# I79_002544 (Protein FAM59B), Cricetulus griseus [G3GXQ2]

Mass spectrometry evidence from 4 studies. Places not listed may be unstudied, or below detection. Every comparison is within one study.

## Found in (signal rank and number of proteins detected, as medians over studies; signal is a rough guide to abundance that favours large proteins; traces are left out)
* CHO-K1GS cells [#1700 of 4700 (1 study)]
* CHO-K1 cells [#1800 of 4400 (3 studies, 1600 to 1900)]

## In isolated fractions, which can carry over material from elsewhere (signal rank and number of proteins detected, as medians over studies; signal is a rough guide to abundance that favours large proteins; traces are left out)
* CHO cells, subcellular fractions pooled [#720 of 4600 (1 study)]